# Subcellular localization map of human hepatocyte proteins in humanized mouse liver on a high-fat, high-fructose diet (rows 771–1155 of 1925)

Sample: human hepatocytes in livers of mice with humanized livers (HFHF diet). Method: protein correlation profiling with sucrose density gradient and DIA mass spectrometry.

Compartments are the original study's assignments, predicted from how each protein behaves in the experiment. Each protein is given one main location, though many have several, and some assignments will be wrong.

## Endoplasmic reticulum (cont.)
* SPCS3 Signal peptidase complex subunit 3
* SPTLC1 Serine palmitoyltransferase 1
* SQLE Squalene monooxygenase
* SREBF1 Sterol regulatory element-binding protein 1
* SSR4 Translocon-associated protein subunit delta
* STBD1 Starch-binding domain-containing protein 1
* STIM1 Stromal interaction molecule 1
* STOM Stomatin: annotated in UniProt as cell membrane and cytoplasm
* STT3A Dolichyl-diphosphooligosaccharide--protein glycosyltransferase subunit STT3A
* STT3B Dolichyl-diphosphooligosaccharide--protein glycosyltransferase subunit STT3B
* SUMF1 Formylglycine-generating enzyme
* SUMF2 Inactive C-alpha-formylglycine-generating enzyme 2
* SYVN1 E3 ubiquitin-protein ligase synoviolin
* TAP1 Antigen peptide transporter 1
* TAP2 Antigen peptide transporter 2
* TAPBP Tapasin
* TECR Very-long-chain enoyl-CoA reductase
* TGFBR1 TGF-beta receptor type-1: annotated in UniProt as cell membrane and cell junction
* THEM6 Protein THEM6: annotated in UniProt as secreted
* TM7SF2 Delta(14)-sterol reductase TM7SF2
* TMBIM6 Bax inhibitor 1
* TMCC1 Transmembrane and coiled-coil domains protein 1
* TMCO1 Calcium load-activated calcium channel
* TMEM109 Voltage-gated monoatomic cation channel TMEM109
* TMEM208 Transmembrane protein 208
* TMEM245 Transmembrane protein 245
* TMEM43 Transmembrane protein 43
* TMTC3 Protein O-mannosyl-transferase TMTC3
* TMUB1 Transmembrane and ubiquitin-like domain-containing protein 1
* TMX1 Thioredoxin-related transmembrane protein 1
* TMX3 Protein disulfide-isomerase TMX3
* TMX4 Thioredoxin-related transmembrane protein 4
* TOR1AIP2 Torsin-1A-interacting protein 2
* TRAM1 Translocating chain-associated membrane protein 1
* TRIQK Triple QxxK/R motif-containing protein
* TXNDC12 Thioredoxin domain-containing protein 12
* TXNDC15 Thioredoxin domain-containing protein 15: annotated in UniProt as cell projection and cilium membrane
* TXNDC5 Thioredoxin domain-containing protein 5
* UBAC2 Ubiquitin-associated domain-containing protein 2
* UFL1 E3 UFM1-protein ligase 1
* UFSP2 Ufm1-specific protease 2
* UGGT1 UDP-glucose:glycoprotein glucosyltransferase 1
* VAPA Vesicle-associated membrane protein-associated protein A
* VAPB Vesicle-associated membrane protein-associated protein B/C
* VKORC1L1 vitamin-K-epoxide reductase (warfarin-sensitive)
* VMA12 Vacuolar ATPase assembly protein VMA12
* VMA22 Vacuolar ATPase assembly protein VMA22
* VMP1 Vacuole membrane protein 1
* WFS1 Wolframin
* WLS Protein wntless homolog
* ZMPSTE24 CAAX prenyl protease 1 homolog
* ZW10 Centromere/kinetochore protein zw10 homolog

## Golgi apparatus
* APP Amyloid-beta precursor protein
* ARFRP1 ADP-ribosylation factor-related protein 1
* ATP7B Copper-transporting ATPase 2
* B2M Beta-2-microglobulin
* B3GAT3 Galactosylgalactosylxylosylprotein 3-beta-glucuronosyltransferase 3
* B3GNT2 N-acetyllactosaminide beta-1,3-N-acetylglucosaminyltransferase 2
* B4GALT1 Beta-1,4-galactosyltransferase 1
* B4GALT3 Beta-1,4-galactosyltransferase 3
* B4GALT7 Beta-1,4-galactosyltransferase 7
* BET1L BET1-like protein
* BLOC1S3 Biogenesis of lysosome-related organelles complex 1 subunit 3: annotated in UniProt as cytoplasm
* BPNT2 Golgi-resident adenosine 3',5'-bisphosphate 3'-phosphatase
* CANT1 Soluble calcium-activated nucleotidase 1
* CCDC126 Coiled-coil domain-containing protein 126: annotated in UniProt as secreted
* ERGIC3 Endoplasmic reticulum-Golgi intermediate compartment protein 3
* EXTL2 Exostosin-like 2: annotated in UniProt as endoplasmic reticulum and secreted
* FAM20B Glycosaminoglycan xylosylkinase
* FAM20C Extracellular serine/threonine protein kinase FAM20C
* FAM3A Protein FAM3A: annotated in UniProt as secreted
* FAM3C Protein FAM3C: annotated in UniProt as secreted and cytoplasmic vesicle
* FURIN Furin
* FUT8 Alpha-(1,6)-fucosyltransferase
* GALNT1 Polypeptide N-acetylgalactosaminyltransferase 1
* GALNT10 Polypeptide N-acetylgalactosaminyltransferase 10
* GALNT11 Polypeptide N-acetylgalactosaminyltransferase 11
* GALNT2 Polypeptide N-acetylgalactosaminyltransferase 2
* GALNT4 Polypeptide N-acetylgalactosaminyltransferase 4
* GCC2 GRIP and coiled-coil domain-containing protein 2
* GLCE D-glucuronyl C5-epimerase
* GLG1 Golgi apparatus protein 1
* GOLGA1 Golgin subfamily A member 1
* GOLGA2 Golgin subfamily A member 2
* GOLGA5 Golgin subfamily A member 5
* GOLGB1 Golgin subfamily B member 1
* GOLIM4 Golgi integral membrane protein 4
* GOLM1 Golgi membrane protein 1
* GOLM2 Protein GOLM2
* GORASP1 Golgi reassembly-stacking protein 1
* GORASP2 Golgi reassembly-stacking protein 2
* GOSR1 Golgi SNAP receptor complex member 1
* GPR108 Protein GPR108
* HS2ST1 Heparan sulfate 2-O-sulfotransferase 1
* IGFBP7 Insulin-like growth factor-binding protein 7: annotated in UniProt as secreted
* ITFG1 T-cell immunomodulatory protein: annotated in UniProt as secreted and membrane
* KIAA0319L Dyslexia-associated protein KIAA0319-like protein
* KIAA2013 Uncharacterized protein KIAA2013
* LMAN2L VIP36-like protein
* MAN1A1 Mannosyl-oligosaccharide 1,2-alpha-mannosidase IA
* MAN1A2 Mannosyl-oligosaccharide 1,2-alpha-mannosidase IB
* MAN1B1 Endoplasmic reticulum mannosyl-oligosaccharide 1,2-alpha-mannosidase: annotated in UniProt as endoplasmic reticulum
* MAN2A1 Alpha-mannosidase 2
* MAN2A2 Alpha-mannosidase 2x
* MANEA Glycoprotein endo-alpha-1,2-mannosidase
* MGAT1 Alpha-1,3-mannosyl-glycoprotein 2-beta-N-acetylglucosaminyltransferase
* MGAT2 Alpha-1,6-mannosyl-glycoprotein 2-beta-N-acetylglucosaminyltransferase
* NAA25 N-alpha-acetyltransferase 25, NatB auxiliary subunit: annotated in UniProt as cytoplasm
* NDST1 Bifunctional heparan sulfate N-deacetylase/N-sulfotransferase 1
* NDST2 Bifunctional heparan sulfate N-deacetylase/N-sulfotransferase 2
* NSF Vesicle-fusing ATPase: annotated in UniProt as cytoplasm
* NUCB1 Nucleobindin-1
* NUCB2 Nucleobindin 2
* POMGNT1 Protein O-linked-mannose beta-1,2-N-acetylglucosaminyltransferase 1
* PPM1L Protein phosphatase 1L
* PTPRF Receptor-type tyrosine-protein phosphatase F
* QSOX2 Sulfhydryl oxidase 2
* RAB10 Ras-related protein Rab-10
* RAB1B Ras-related protein Rab-1B: annotated in UniProt as cytoplasm and membrane
* RAB2A Ras-related protein Rab-2A
* RAB6A Ras-related protein Rab-6A
* RER1 Protein RER1
* SCYL3 Protein-associating with the carboxyl-terminal domain of ezrin
* SDC4 Syndecan-4
* SDF4 45 kDa calcium-binding protein
* SLC30A7 Zinc transporter 7
* SLC35B2 Adenosine 3'-phospho 5'-phosphosulfate transporter 1
* SLC35E1 Solute carrier family 35 member E1
* SNX29 Sorting nexin-29
* ST3GAL4 CMP-N-acetylneuraminate-beta-galactosamide-alpha-2,3-sialyltransferase 4
* STX5 Syntaxin-5
* TM9SF2 Transmembrane 9 superfamily member 2
* TM9SF3 Transmembrane 9 superfamily member 3
* TM9SF4 Transmembrane 9 superfamily member 4
* TMED1 Transmembrane emp24 domain-containing protein 1
* TMED10 Transmembrane emp24 domain-containing protein 10
* TMED2 Transmembrane emp24 domain-containing protein 2
* TMED4 Transmembrane emp24 domain-containing protein 4: annotated in UniProt as endoplasmic reticulum
* TMED9 Transmembrane emp24 domain-containing protein 9
* TMEM181 Transmembrane protein 181
* TMF1 TATA element modulatory factor
* TRIP11 Thyroid receptor-interacting protein 11
* UXS1 UDP-glucuronic acid decarboxylase 1
* VAMP4 Vesicle-associated membrane protein 4
* XYLT2 Xylosyltransferase 2
* YIPF3 Protein YIPF3
* YIPF4 Protein YIPF4
* ZDHHC17 Palmitoyltransferase ZDHHC17
* ZFPL1 Zinc finger protein-like 1

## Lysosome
* ACP2 Lysosomal acid phosphatase
* AGA N(4)-(beta-N-acetylglucosaminyl)-L-asparaginase
* ARSA Arylsulfatase A
* ARSB Arylsulfatase B
* ASAH1 Acid ceramidase
* CTBS Di-N-acetylchitobiase
* CTSA Lysosomal protective protein
* CTSB Cathepsin B
* CTSC Dipeptidyl peptidase 1
* CTSD Cathepsin D
* CTSL Procathepsin L
* CTSZ Cathepsin Z
* DNASE2 Deoxyribonuclease-2-alpha
* DPP7 Dipeptidyl peptidase 2
* EPDR1 Mammalian ependymin-related protein 1
* FUCA1 Tissue alpha-L-fucosidase
* GAA Lysosomal alpha-glucosidase
* GALC Galactocerebrosidase
* GALNS N-acetylgalactosamine-6-sulfatase
* GGH Gamma-glutamyl hydrolase
* GLA Alpha-galactosidase A
* GLB1 Beta-galactosidase
* GNS N-acetylglucosamine-6-sulfatase
* GUSB Beta-glucuronidase
* HEXA Beta-hexosaminidase subunit alpha
* HEXB Beta-hexosaminidase subunit beta
* IFI30 Gamma-interferon-inducible lysosomal thiol reductase
* IFITM3 Interferon-induced transmembrane protein 3
* LAMP2 Lysosome-associated membrane glycoprotein 2
* LAMTOR3 Ragulator complex protein LAMTOR3
* LAMTOR5 Ragulator complex protein LAMTOR5
* LIPA Lysosomal acid lipase/cholesteryl ester hydrolase
* MAN2B1 Lysosomal alpha-mannosidase
* MANBA Beta-mannosidase
* NAGA Alpha-N-acetylgalactosaminidase
* NAGLU Alpha-N-acetylglucosaminidase
* NEU1 Sialidase-1
* NPC2 NPC intracellular cholesterol transporter 2
* OSTM1 Osteopetrosis-associated transmembrane protein 1
* PLA2G15 Lysosomal phospholipase A and acyltransferase
* PLBD1 Phospholipase B-like 1
* PLBD2 Putative phospholipase B-like 2
* PLD3 5'-3' exonuclease PLD3
* PPT1 Palmitoyl-protein thioesterase 1
* PRCP Lysosomal Pro-X carboxypeptidase
* RNASET2 Ribonuclease T2
* RNF13 E3 ubiquitin-protein ligase RNF13
* RNF167 E3 ubiquitin-protein ligase RNF167
* SCPEP1 Retinoid-inducible serine carboxypeptidase: annotated in UniProt as secreted
* SGSH N-sulphoglucosamine sulphohydrolase
* SIAE Sialate O-acetylesterase
* SLC35F6 Solute carrier family 35 member F6
* SLC38A7 Solute carrier family 38 member 7
* STK11IP Serine/threonine-protein kinase 11-interacting protein: annotated in UniProt as cytoplasm
* TMEM106B Transmembrane protein 106B
* TMEM192 Transmembrane protein 192

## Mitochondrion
* AARS2 Alanine--tRNA ligase, mitochondrial
* AASS Alpha-aminoadipic semialdehyde synthase, mitochondrial
* ABAT 4-aminobutyrate aminotransferase, mitochondrial
* ABCB10 ATP-binding cassette sub-family B member 10, mitochondrial
* ABCB7 Iron-sulfur clusters transporter ABCB7, mitochondrial
* ABCB8 Mitochondrial potassium channel ATP-binding subunit
* ABHD10 Palmitoyl-protein thioesterase ABHD10, mitochondrial
* ABHD11 sn-1-specific diacylglycerol lipase ABHD11
* ACAA2 3-ketoacyl-CoA thiolase, mitochondrial
* ACAD8 Isobutyryl-CoA dehydrogenase, mitochondrial
* ACAD9 Complex I assembly factor ACAD9, mitochondrial
* ACADL Long-chain specific acyl-CoA dehydrogenase, mitochondrial
* ACADM Medium-chain specific acyl-CoA dehydrogenase, mitochondrial
* ACADS Short-chain specific acyl-CoA dehydrogenase, mitochondrial
* ACADSB Short/branched chain specific acyl-CoA dehydrogenase, mitochondrial
* ACADVL Very long-chain specific acyl-CoA dehydrogenase, mitochondrial
* ACAT1 Acetyl-CoA acetyltransferase, mitochondrial
* ACO2 Aconitate hydratase, mitochondrial
* ACOT1 Acyl-coenzyme A thioesterase 1: annotated in UniProt as cytoplasm and cytosol
* ACOT13 Acyl-coenzyme A thioesterase 13
* ACOT2 Acyl-coenzyme A thioesterase 2, mitochondrial
* ACP6 Lysophosphatidic acid phosphatase type 6
* ACSF2 Medium-chain acyl-CoA ligase ACSF2, mitochondrial
* ACSF3 Malonate--CoA ligase ACSF3, mitochondrial
* ACSL6 Long-chain-fatty-acid--CoA ligase 6
* ACSS3 Acyl-CoA synthetase short-chain family member 3, mitochondrial
* AFG1L AFG1-like ATPase
* AGK Acylglycerol kinase, mitochondrial
* AGPAT5 1-acyl-sn-glycerol-3-phosphate acyltransferase epsilon
* AIFM1 Apoptosis-inducing factor 1, mitochondrial
* AK2 Adenylate kinase 2, mitochondrial
* AK3 GTP:AMP phosphotransferase AK3, mitochondrial
* AK4 Adenylate kinase 4, mitochondrial
* ALAS1 5-aminolevulinate synthase, non-specific, mitochondrial
* ALDH18A1 Delta-1-pyrroline-5-carboxylate synthase
* ALDH2 Aldehyde dehydrogenase, mitochondrial
* ALDH4A1 Delta-1-pyrroline-5-carboxylate dehydrogenase, mitochondrial
* ALDH5A1 Succinate-semialdehyde dehydrogenase, mitochondrial
* ALDH6A1 Methylmalonate-semialdehyde/malonate-semialdehyde dehydrogenase [acylating], mitochondrial
* ALDH7A1 Alpha-aminoadipic semialdehyde dehydrogenase
* ALKBH7 Alpha-ketoglutarate-dependent dioxygenase alkB homolog 7, mitochondrial
* APOO MICOS complex subunit MIC26
* ARMC10 Armadillo repeat-containing protein 10
* ATAD1 Outer mitochondrial transmembrane helix translocase
* ATAD3A ATPase family AAA domain-containing protein 3A
* ATP5F1A ATP synthase F1 subunit alpha
* ATP5F1B ATP synthase F1 subunit beta
* ATP5F1C ATP synthase F(1) complex subunit gamma, mitochondrial
* ATP5F1D ATP synthase F(1) complex subunit delta, mitochondrial
* ATP5IF1 ATPase inhibitor, mitochondrial
* ATP5PD ATP synthase peripheral stalk subunit d, mitochondrial
* ATPAF1 ATP synthase mitochondrial F1 complex assembly factor 1
* ATPAF2 ATP synthase mitochondrial F1 complex assembly factor 2
* AUH Methylglutaconyl-CoA hydratase, mitochondrial
* BCAT2 Branched-chain-amino-acid aminotransferase, mitochondrial
* BCKDHB 2-oxoisovalerate dehydrogenase subunit beta, mitochondrial
* BCKDK Branched-chain alpha-ketoacid dehydrogenase kinase
* BCL2L13 Bcl-2-like protein 13
* BDH1 D-beta-hydroxybutyrate dehydrogenase, mitochondrial
* BPHL Serine hydrolase BPHL
* C1QBP Complement component 1 Q subcomponent-binding protein, mitochondrial
* C8orf82 UPF0598 protein C8orf82
* CARS2 Probable cysteine--tRNA ligase, mitochondrial
* CBR4 3-oxoacyl-[acyl-carrier-protein] reductase
* CCDC127 Coiled-coil domain-containing protein 127
* CCDC51 Mitochondrial potassium channel
* CCDC90B Coiled-coil domain-containing protein 90B, mitochondrial
* CDK5RAP1 Mitochondrial tRNA methylthiotransferase CDK5RAP1
* CHCHD3 MICOS complex subunit MIC19
* CHCHD4 Mitochondrial intermembrane space import and assembly protein 40
* CHCHD6 MICOS complex subunit MIC25
* CISD1 CDGSH iron-sulfur domain-containing protein 1
* CLPB Mitochondrial disaggregase
* CLPP ATP-dependent Clp protease proteolytic subunit
* CLPX ATP-dependent clpX-like chaperone, mitochondrial
* CLYBL Citramalyl-CoA lyase, mitochondrial
* CMC2 COX assembly mitochondrial protein 2 homolog
* COA6 Cytochrome c oxidase assembly factor 6 homolog
* COA7 Cytochrome c oxidase assembly factor 7
* COQ10B Coenzyme Q-binding protein COQ10 homolog B, mitochondrial
* COQ3 Ubiquinone biosynthesis O-methyltransferase, mitochondrial
* COQ5 2-methoxy-6-polyprenyl-1,4-benzoquinol methylase, mitochondrial
* COQ7 NADPH-dependent 3-demethoxyubiquinone 3-hydroxylase, mitochondrial
* COQ8A Atypical kinase COQ8A, mitochondrial
* COQ8B Atypical kinase COQ8B, mitochondrial
* COQ9 Ubiquinone biosynthesis protein COQ9, mitochondrial
* COX15 Heme A synthase COX15
* COX18 Cytochrome c oxidase assembly protein COX18, mitochondrial
* COX20 Cytochrome c oxidase assembly protein COX20, mitochondrial
* COX4I1 Cytochrome c oxidase subunit 4 isoform 1, mitochondrial
* COX5A Cytochrome c oxidase subunit 5A, mitochondrial
* COX5B Cytochrome c oxidase subunit 5B, mitochondrial
* COX6A1 Cytochrome c oxidase subunit 6A1, mitochondrial
* COX7B Cytochrome c oxidase subunit 7B, mitochondrial
* CPOX Oxygen-dependent coproporphyrinogen-III oxidase, mitochondrial
* CPT1A Carnitine palmitoyltransferase 1A
* CPT1B Carnitine O-palmitoyltransferase 1, muscle isoform
* CPT2 Carnitine O-palmitoyltransferase 2, mitochondrial
* CRAT Carnitine O-acetyltransferase
* CRYZ Quinone oxidoreductase: annotated in UniProt as cytoplasm
* CS Citrate synthase, mitochondrial
* CYB5R1 Cytochrome b5 reductase 1
* CYC1 Cytochrome c1, heme protein, mitochondrial
* CYCS Cytochrome c
* CYP27A1 Sterol 26-hydroxylase, mitochondrial
* D2HGDH D-2-hydroxyglutarate dehydrogenase, mitochondrial
* DAP3 Small ribosomal subunit protein mS29
* DARS2 Aspartate--tRNA ligase, mitochondrial
* DBT Lipoamide acyltransferase component of branched-chain alpha-keto acid dehydrogenase complex, mitochondrial
* DCXR L-xylulose reductase: annotated in UniProt as membrane
* DDX28 Probable ATP-dependent RNA helicase DDX28
* DECR1 2,4-dienoyl-CoA reductase [(3E)-enoyl-CoA-producing], mitochondrial
* DGLUCY D-glutamate cyclase, mitochondrial
* DGUOK Deoxyguanosine kinase, mitochondrial
* DHODH Dihydroorotate dehydrogenase (quinone), mitochondrial
* DHRS4 Dehydrogenase/reductase SDR family member 4: annotated in UniProt as peroxisome and nucleus
* DHTKD1 2-oxoadipate dehydrogenase complex component E1
* DIABLO Diablo IAP-binding mitochondrial protein
* DLAT Dihydrolipoyllysine-residue acetyltransferase component of pyruvate dehydrogenase complex, mitochondrial
* DLD Dihydrolipoyl dehydrogenase, mitochondrial
* DLST Dihydrolipoyllysine-residue succinyltransferase component of 2-oxoglutarate dehydrogenase complex, mitochondrial
* DMAC2 Distal membrane-arm assembly complex protein 2
* DMAC2L ATP synthase subunit s, mitochondrial
* DMGDH Dimethylglycine dehydrogenase, mitochondrial
* DNAJA3 DnaJ homolog subfamily A member 3, mitochondrial
* DNAJC11 DnaJ homolog subfamily C member 11
* DTYMK Thymidylate kinase
* DUT Deoxyuridine 5'-triphosphate nucleotidohydrolase, mitochondrial
* EARS2 Nondiscriminating glutamyl-tRNA synthetase EARS2, mitochondrial
* ECH1 Delta(3,5)-Delta(2,4)-dienoyl-CoA isomerase, mitochondrial
* ECHDC2 Enoyl-CoA hydratase domain-containing protein 2, mitochondrial
* ECHDC3 Enoyl-CoA hydratase domain-containing protein 3, mitochondrial
* ECHS1 Enoyl-CoA hydratase, mitochondrial
* ECI1 Enoyl-CoA delta isomerase 1, mitochondrial
* ECI2 Enoyl-CoA delta isomerase 2
* ECSIT Evolutionarily conserved signaling intermediate in Toll pathway, mitochondrial
* ELAC2 Zinc phosphodiesterase ELAC protein 2
* ETFA Electron transfer flavoprotein subunit alpha, mitochondrial
* ETFB Electron transfer flavoprotein subunit beta
* ETHE1 Persulfide dioxygenase ETHE1, mitochondrial
* EXD2 Exonuclease 3'-5' domain-containing protein 2
* FAHD1 Oxaloacetate tautomerase FAHD1, mitochondrial
* FAM136A Protein FAM136A
* FAM162A Protein FAM162A
* FAM210A Protein FAM210A
* FARS2 Phenylalanine--tRNA ligase, mitochondrial
* FASTKD2 FAST kinase domains 2
* FASTKD5 FAST kinase domain-containing protein 5, mitochondrial
* FDX1 Adrenodoxin, mitochondrial
* FDX2 Ferredoxin-2, mitochondrial
* FDXR NADPH:adrenodoxin oxidoreductase, mitochondrial
* FECH Ferrochelatase, mitochondrial
* FH Fumarate hydratase, mitochondrial
* FMC1 Protein FMC1 homolog
* FOXRED1 FAD-dependent oxidoreductase domain-containing protein 1
* FUNDC2 FUN14 domain-containing protein 2
* FXN Frataxin, mitochondrial
* GATB Glutamyl-tRNA(Gln) amidotransferase subunit B, mitochondrial
* GCAT 2-amino-3-ketobutyrate coenzyme A ligase, mitochondrial
* GCDH Glutaryl-CoA dehydrogenase, mitochondrial
* GCSH Glycine cleavage system H protein, mitochondrial
* GDAP1 Ganglioside-induced differentiation-associated protein 1
* GFER FAD-linked sulfhydryl oxidase ALR
* GFM1 Elongation factor G, mitochondrial
* GFM2 Ribosome-releasing factor 2, mitochondrial
* GHITM Growth hormone-inducible transmembrane protein
* GK Glycerol kinase
* GLRX5 Glutaredoxin-related protein 5, mitochondrial
* GLS Glutaminase kidney isoform, mitochondrial
* GLUD1 Glutamate dehydrogenase 1, mitochondrial
* GNPAT Dihydroxyacetone phosphate acyltransferase: annotated in UniProt as peroxisome
* GOT2 Aspartate aminotransferase, mitochondrial
* GPAM Glycerol-3-phosphate acyltransferase 1, mitochondrial
* GPD2 Glycerol-3-phosphate dehydrogenase, mitochondrial
* GPT2 Alanine aminotransferase 2
* GRPEL1 GrpE protein homolog 1, mitochondrial
* GTPBP10 GTP-binding protein 10: annotated in UniProt as nucleus and nucleolus
* GTPBP3 5-taurinomethyluridine-[tRNA] synthase subunit GTPB3, mitochondrial
* GTPBP6 Putative GTP-binding protein 6
* GUF1 Translation factor GUF1, mitochondrial